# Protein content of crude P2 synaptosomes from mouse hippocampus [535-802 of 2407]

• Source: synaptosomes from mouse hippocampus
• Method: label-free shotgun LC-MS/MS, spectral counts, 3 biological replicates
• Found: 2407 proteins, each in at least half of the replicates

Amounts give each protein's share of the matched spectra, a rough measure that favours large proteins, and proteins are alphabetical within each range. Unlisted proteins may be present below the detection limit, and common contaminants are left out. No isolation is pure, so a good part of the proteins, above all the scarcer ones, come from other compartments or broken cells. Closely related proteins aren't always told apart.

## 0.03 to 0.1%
• Aars1, Alanine--tRNA ligase, cytoplasmic
• Abcb7, Iron-sulfur clusters transporter ABCB7, mitochondrial
• Acadm, Medium-chain specific acyl-CoA dehydrogenase, mitochondrial
• Acot13, Acyl-coenzyme A thioesterase 13
• Acot7, Cytosolic acyl coenzyme A thioester hydrolase
• Actc1/Acta1, Actin, alpha cardiac muscle 1
• Actr2, Actin-related protein 2
• Actr3b, Actin-related protein 3B
• Add2, Beta-adducin
• Add3, Gamma-adducin
• Agk, Acylglycerol kinase, mitochondrial
• Akr1a1, Aldo-keto reductase family 1 member A1
• Akr1b1, Aldo-keto reductase family 1 member B1
• Alb, Albumin
• Alcam, CD166 antigen
• Aldh1l1, Cytosolic 10-formyltetrahydrofolate dehydrogenase
• Aldh4a1, Delta-1-pyrroline-5-carboxylate dehydrogenase, mitochondrial
• Alg2, Alpha-1,3/1,6-mannosyltransferase ALG2
• Ank3, Ankyrin-3
• Anks1b, Ankyrin repeat and sterile alpha motif domain-containing protein 1B
• Anxa3, Annexin A3
• Anxa7, Annexin A7
• Ap2s1, AP-2 complex subunit sigma
• Apoe, Apolipoprotein E
• Apoo, MICOS complex subunit Mic26
• Arhgap1, Rho GTPase-activating protein 1
• Arhgdia, Rho GDP-dissociation inhibitor 1
• Arl6ip5, PRA1 family protein 3
• Astn1, Astrotactin-1
• Atp5f1d, ATP synthase F(1) complex subunit delta, mitochondrial
• Atp5mf, ATP synthase F(0) complex subunit f, mitochondrial
• Atp5pf, ATP synthase peripheral stalk subunit F6, mitochondrial
• Bag5, BAG family molecular chaperone regulator 5
• Bcan, Brevican core protein
• Bphl, Serine hydrolase BPHL
• Bpnt1, 3'(2'),5'-bisphosphate nucleotidase 1
• Cacng8, Voltage-dependent calcium channel gamma-8 subunit
• Cadm1, Cell adhesion molecule 1
• Calb1, Calbindin
• Calu, Calumenin
• Ccdc127, Coiled-coil domain-containing protein 127
• Ccdc47, PAT complex subunit CCDC47
• Ccdc90b, Coiled-coil domain-containing protein 90B, mitochondrial
• Cdc37, Hsp90 co-chaperone Cdc37
• Cdh2, Cadherin-2
• Cdipt, CDP-diacylglycerol--inositol 3-phosphatidyltransferase
• Cfl2, Cofilin-2
• Chid1, Chitinase domain-containing protein 1
• Clip2, CAP-Gly domain-containing linker protein 2
• Cmpk1, UMP-CMP kinase
• Cndp2, Cytosolic non-specific dipeptidase
• Coq8a, Atypical kinase COQ8A, mitochondrial
• Cox6a1, Cytochrome c oxidase subunit 6A1, mitochondrial
• Cpne6, Copine-6
• Crat, Carnitine O-acetyltransferase
• Creld1, Protein disulfide isomerase Creld1
• Cse1l, Exportin-2
• Cttnbp2, Cortactin-binding protein 2
• Cyfip1, Cytoplasmic FMR1-interacting protein 1
• Dbi, Acyl-CoA-binding protein
• Dbnl, Drebrin-like protein
• Dclk1, Serine/threonine-protein kinase DCLK1
• Decr1, 2,4-dienoyl-CoA reductase [(3E)-enoyl-CoA-producing], mitochondrial
• Dlg4, Disks large homolog 4
• Dmtn, Dematin
• Dnajc6, Auxilin
• Dnm3, Dynamin-3
• Dpysl4, Dihydropyrimidinase-related protein 4
• Dync1h1, Cytoplasmic dynein 1 heavy chain 1
• Dynll1, Dynein light chain 1, cytoplasmic
• Ecsit, Evolutionarily conserved signaling intermediate in Toll pathway, mitochondrial
• Eef1d, Elongation factor 1-delta
• Ehd1, EH domain-containing protein 1
• Eif4a1, Eukaryotic initiation factor 4A-I
• Elmo2, Engulfment and cell motility protein 2
• Epb41l1, Band 4.1-like protein 1
• Epb41l2, Band 4.1-like protein 2
• Epb41l3, Band 4.1-like protein 3
• Erc1, ELKS/Rab6-interacting/CAST family member 1
• Erp44, Endoplasmic reticulum resident protein 44
• Exoc7, Exocyst complex component 7
• Exog, Nuclease EXOG, mitochondrial
• Faf2, FAS-associated factor 2
• Fahd1, Oxaloacetate tautomerase FAHD1, mitochondrial
• Fam136a, Protein FAM136A
• Fis1, Mitochondrial fission 1 protein
• Fscn1, Fascin
• Fth1, Ferritin heavy chain
• Gcsh, Glycine cleavage system H protein, mitochondrial
• Gja1, Gap junction alpha-1 protein
• Gnai3, Guanine nucleotide-binding protein G(i) subunit alpha-3
• Gnas, Guanine nucleotide-binding protein G(s) subunit alpha isoforms short
• Gnb2, Guanine nucleotide-binding protein G(I)/G(S)/G(T) subunit beta-2
• Gng12, Guanine nucleotide-binding protein G(I)/G(S)/G(O) subunit gamma-12
• Gng2, Guanine nucleotide-binding protein G(I)/G(S)/G(O) subunit gamma-2
• Gng3, Guanine nucleotide-binding protein G(I)/G(S)/G(O) subunit gamma-3
• Golga2, Golgin subfamily A member 2
• Gpm6b, Neuronal membrane glycoprotein M6-b
• Gria2, Glutamate receptor 2
• Gstk1, Glutathione S-transferase kappa 1
• Hdhd2, Haloacid dehalogenase-like hydrolase domain-containing protein 2
• Hmox2, Heme oxygenase 2
• Hsph1, Heat shock protein 105 kDa
• Ipo7, Importin-7
• Klc1, Kinesin light chain 1
• Lasp1, LIM and SH3 domain protein 1
• Letmd1, LETM1 domain-containing protein 1
• Lrrc7, Leucine-rich repeat-containing protein 7
• Ly6h, Lymphocyte antigen 6H
• Lyrm4, LYR motif-containing protein 4
• Macrod1, ADP-ribose glycohydrolase MACROD1
• Manf, Mesencephalic astrocyte-derived neurotrophic factor
• Maoa, Amine oxidase [flavin-containing] A
• Map4, Microtubule-associated protein 4
• Mapre3, Microtubule-associated protein RP/EB family member 3
• Mia2, Melanoma inhibitory activity protein 2
• Micos13, MICOS complex subunit MIC13
• Micu1, Calcium uptake protein 1, mitochondrial
• Mix23, Protein MIX23
• Mpc1, Mitochondrial pyruvate carrier 1
• Mpst, 3-mercaptopyruvate sulfurtransferase
• Mrpl1, Large ribosomal subunit protein uL1m
• Mrpl44, Large ribosomal subunit protein mL44
• Mrpl47, Large ribosomal subunit protein uL29m
• Mrps15, Small ribosomal subunit protein uS15m
• Mrps22, Small ribosomal subunit protein mS22
• Mrps23, Small ribosomal subunit protein mS23
• Mrps31, Small ribosomal subunit protein mS31
• Mrps35, Small ribosomal subunit protein mS35
• Mrps7, Small ribosomal subunit protein uS7m
• Msn, Moesin
• Mtarc2, Mitochondrial amidoxime reducing component 2
• Mtch1, Mitochondrial carrier homolog 1
• Mtfr1l, Mitochondrial fission regulator 1-like
• Mtnd5, NADH-ubiquinone oxidoreductase chain 5
• Myl12b, Myosin regulatory light chain 12B
• Myl6, Myosin light polypeptide 6
• Myo5a, Unconventional myosin-Va
• Nap1l4, Nucleosome assembly protein 1-like 4
• Naxe, NAD(P)H-hydrate epimerase
• Ncald, Neurocalcin-delta
• Ncan, Neurocan core protein
• Ndufa2, NADH dehydrogenase [ubiquinone] 1 alpha subcomplex subunit 2
• Ndufa4, Cytochrome c oxidase subunit NDUFA4
• Ndufaf2, NADH dehydrogenase [ubiquinone] 1 alpha subcomplex assembly factor 2
• Ndufaf4, NADH dehydrogenase [ubiquinone] 1 alpha subcomplex assembly factor 4
• Ndufb11, NADH dehydrogenase [ubiquinone] 1 beta subcomplex subunit 11, mitochondrial
• Ndufs4, NADH dehydrogenase [ubiquinone] iron-sulfur protein 4, mitochondrial
• Necab2, N-terminal EF-hand calcium-binding protein 2
• Nefl, Neurofilament light polypeptide
• Negr1, Neuronal growth regulator 1
• Nherf1, Na(+)/H(+) exchange regulatory cofactor NHE-RF1
• Nptxr, Neuronal pentraxin receptor
• Nras/Hras, GTPase NRas
• Nrcam, Neuronal cell adhesion molecule
• Ntm, Neurotrimin
• Pabpc1, Polyadenylate-binding protein 1
• Pak1/Pak3/Pak2, Serine/threonine-protein kinase PAK 1
• Park7, Parkinson disease protein 7 homolog
• Pcca, Propionyl-CoA carboxylase alpha chain, mitochondrial
• Pclo, Protein piccolo
• Pcmt1, Protein-L-isoaspartate(D-aspartate) O-methyltransferase
• Pcsk1n, ProSAAS
• Pdk1, [Pyruvate dehydrogenase (acetyl-transferring)] kinase isozyme 1, mitochondrial
• Pea15, Astrocytic phosphoprotein PEA-15
• Pex5l, PEX5-related protein
• Pfkp, ATP-dependent 6-phosphofructokinase, platelet type
• Pgam5, Serine/threonine-protein phosphatase PGAM5, mitochondrial
• Pgls, 6-phosphogluconolactonase
• Phf24, PHD finger protein 24
• Pitpna, Phosphatidylinositol transfer protein alpha isoform
• Pitrm1, Presequence protease, mitochondrial
• Plp1, Myelin proteolipid protein
• Plpp3, Phospholipid phosphatase 3
• Pls3, Plastin-3
• Pmpca, Mitochondrial-processing peptidase subunit alpha
• Ppa1, Inorganic pyrophosphatase
• Ppfia2, Liprin-alpha-2
• Ppfia3, Liprin-alpha-3
• Ppib, Peptidyl-prolyl cis-trans isomerase B
• Ppp1r7, Protein phosphatase 1 regulatory subunit 7
• Praf2, PRA1 family protein 2
• Prdx2, Peroxiredoxin-2
• Prkar2b, cAMP-dependent protein kinase type II-beta regulatory subunit
• Prnp, Major prion protein
• Prodh, Proline dehydrogenase 1, mitochondrial
• Prrt2, Proline-rich transmembrane protein 2
• Prxl2a, Peroxiredoxin-like 2A
• Psmb4, Proteasome subunit beta type-4
• Psmc3, 26S proteasome regulatory subunit 6A
• Psmc4, 26S proteasome regulatory subunit 6B
• Psmc6, 26S proteasome regulatory subunit 10B
• Ptpa, Serine/threonine-protein phosphatase 2A activator
• Pygm, Glycogen phosphorylase, muscle form
• Rab10, Ras-related protein Rab-10
• Rab35, Ras-related protein Rab-35
• Rab5a, Ras-related protein Rab-5A
• Rab6a, Ras-related protein Rab-6A
• Rac1, Ras-related C3 botulinum toxin substrate 1
• Rap1b, Ras-related protein Rap-1b
• Reep2, Receptor expression-enhancing protein 2
• Relch, RAB11-binding protein RELCH
• Rhob, Rho-related GTP-binding protein RhoB
• Rhot1, Mitochondrial Rho GTPase 1
• Rmdn1, Regulator of microtubule dynamics protein 1
• Rmdn3, Regulator of microtubule dynamics protein 3
• Rock2, Rho-associated protein kinase 2
• Rogdi, Protein rogdi homolog
• Rpl10a, Large ribosomal subunit protein uL1
• Rpl7, Large ribosomal subunit protein uL30
• Rpl7a, Large ribosomal subunit protein eL8
• Rplp2, Large ribosomal subunit protein P2
• Rpn2, Dolichyl-diphosphooligosaccharide--protein glycosyltransferase subunit 2
• Rps17, Small ribosomal subunit protein eS17
• Rpsa, Small ribosomal subunit protein uS2
• Scai, Protein SCAI
• Scamp3, Secretory carrier-associated membrane protein 3
• Scfd1, Sec1 family domain-containing protein 1
• Scrn1, Secernin-1
• Septin8, Septin-8
• Septin9, Septin-9
• Sgip1, SH3-containing GRB2-like protein 3-interacting protein 1
• Sh3gl1, Endophilin-A2
• Shank1, SH3 and multiple ankyrin repeat domains protein 1
• Shank2, SH3 and multiple ankyrin repeat domains protein 2
• Sirpa, Tyrosine-protein phosphatase non-receptor type substrate 1
• Sirt2, NAD-dependent protein deacetylase sirtuin-2
• Slc12a5, Solute carrier family 12 member 5
• Slc25a51, Mitochondrial nicotinamide adenine dinucleotide transporter SLC25A51
• Slc32a1, Vesicular inhibitory amino acid transporter
• Snap47, Synaptosomal-associated protein 47
• Sncb, Beta-synuclein
• Snph, Syntaphilin
• Srgap3, SLIT-ROBO Rho GTPase-activating protein 3
• Stx16, Syntaxin-16
• Stx6, Syntaxin-6
• Stx7, Syntaxin-7
• Synj1, Synaptojanin-1
• Taco1, Translational activator of cytochrome c oxidase 1
• Tbrg4, FAST kinase domain-containing protein 4
• Timm50, Mitochondrial import inner membrane translocase subunit TIM50
• Tmed10, Transmembrane emp24 domain-containing protein 10
• Tom1, Target of Myb1 membrane trafficking protein
• Tppp, Tubulin polymerization-promoting protein
• Tpt1, Translationally-controlled tumor protein
• Tsfm, Elongation factor Ts, mitochondrial
• Tsn, Translin
• Ttyh1, Protein tweety homolog 1
• Tuba1a, Tubulin alpha-1A chain
• Tuba4a, Tubulin alpha-4A chain
• Twf2, Twinfilin-2
• Ubqln2, Ubiquilin-2
• Uggt1, UDP-glucose:glycoprotein glucosyltransferase 1
• Uqcrq, Cytochrome b-c1 complex subunit 8
• Usp5, Ubiquitin carboxyl-terminal hydrolase 5
• Vamp1, Vesicle-associated membrane protein 1
• Vapb, Vesicle-associated membrane protein-associated protein B
• Wasf1, Actin-binding protein WASF1

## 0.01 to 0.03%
• Cab39, Calcium-binding protein 39
• Cask, Peripheral plasma membrane protein CASK
• Coq7, NADPH-dependent 3-demethoxyubiquinone 3-hydroxylase, mitochondrial
• Naxd, ATP-dependent (S)-NAD(P)H-hydrate dehydratase
• Plgrkt, Plasminogen receptor (KT)
• Plxna1, Plexin-A1
• Prdx1, Peroxiredoxin-1
• RTRAF, RNA transcription, translation and transport factor protein
• Snx1, Sorting nexin-1
• Xpo1, Exportin-1